Title: AAE3, Oxalate--CoA ligase in Arabidopsis thaliana

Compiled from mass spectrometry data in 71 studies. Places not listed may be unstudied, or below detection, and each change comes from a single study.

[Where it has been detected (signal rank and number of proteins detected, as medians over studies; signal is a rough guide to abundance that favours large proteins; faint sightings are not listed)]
- cell suspension culture  #220 of 4800 (1 study)
- seedling (Arabidopsis thaliana with Actinacidiphila cocklensis)  #170 of 2400 (1 study)
- dry seed  #180 of 2800 (1 study)
- seedling (Arabidopsis thaliana with Actinacidiphila bryophytorum)  #200 of 2400 (1 study)
- seedling  #270 of 3800 (21 studies, middle half 200 to 380)
- whole plant  #310 of 4600 (5 studies, 86 to 920)
- root  #350 of 5700 (6 studies, 160 to 2700)
- shoot  #330 of 4400 (5 studies, 99 to 570)
- seed  #190 of 1400 (3 studies, 170 to 230)
- cultured cells  #460 of 3500 (3 studies, 420 to 1200)
- rosette  #420 of 2500 (5 studies, 210 to 660)
- leaf  #400 of 2100 (17 studies, middle half 350 to 530)
- mature pollen  #860 of 3700 (1 study)
- leaf epidermis (Arabidopsis thaliana with Fusarium graminearum)  #1300 of 3600 (1 study)
- leaf epidermis  #1400 of 3700 (1 study)

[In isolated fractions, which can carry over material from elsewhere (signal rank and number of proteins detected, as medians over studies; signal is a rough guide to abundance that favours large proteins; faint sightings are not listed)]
- hypocotyl, cytosol  #44 of 2900 (1 study)
- seed, polysomes  #160 of 5300 (1 study)
- cotyledon, soluble fraction  #110 of 1800 (1 study)
- seed, monosomes  #240 of 6300 (1 study)
- cell suspension culture, soluble fraction  #250 of 6000 (1 study)
- leaf, membranes  #780 of 2600 (1 study)
- root, plasma membrane  #1100 of 4800 (1 study)

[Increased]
- rosette leaves of hydroponically grown Arabidopsis thaliana Col-0 plants | simultaneous copper and iron deficiency vs control | 2x (n=4)
- roots of Arabidopsis thaliana seedlings | G. diazotrophicus PAL5 volatiles (21 days) vs no volatiles | 7.6x (n=3)
- roots of 11-day-old Arabidopsis thaliana seedlings | 10 mM KNO3 vs 1 mM KNO3, in Col-0 wild type | 2.5x (n=4)
- roots of 11-day-old Arabidopsis thaliana seedlings | 10 mM KNO3 vs 1 mM KNO3, in anac mutant | 1.9x (n=3)
- seeds of Arabidopsis thaliana accession Cvi-0 vs seeds of Arabidopsis thaliana accession Col-0 | Cvi-0 vs Col-0, imbibed seeds, monosomal fraction | 2.7x (n=3)
- seeds of Arabidopsis thaliana accession Cvi-0 vs seeds of Arabidopsis thaliana accession Col-0 | Cvi-0 vs Col-0, imbibed seeds, polysomal fraction | 2.2x (n=3)
- whole Arabidopsis thaliana plants | var1-1 mutant vs wild type, under cold stress at 12 °C | 1.7x (n=3)
- shoots of 14-day-old Arabidopsis thaliana seedlings grown on MS Gelzan plates | proUBQ10::sfGFP-MfnG (OMY-producing) vs wild type | 1.5x (n=3)
- Arabidopsis thaliana plants | carbon starvation vs control with carbon, in atg8 nine-gene mutant | 1.6x (n=4)

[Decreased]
- seeds of Arabidopsis thaliana Col-0 | 72 h vs 48 h after imbibition | 1.8x (n=3)

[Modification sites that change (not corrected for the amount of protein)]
- K360 ubiquitination (K-ε-GG) (Q9SMT7): 10-day-old Arabidopsis thaliana seedlings | dexamethasone (10 µM, 6 h, VND7 induction) vs mock, in VND7-VP16-GR line | 3.2x lower (n=4)
- K476 ubiquitination (K-ε-GG) (Q9SMT7): 10-day-old Arabidopsis thaliana seedlings | dexamethasone (10 µM, 6 h, VND7 induction) vs mock, in VND7-VP16-GR line | 1.5x lower (n=4)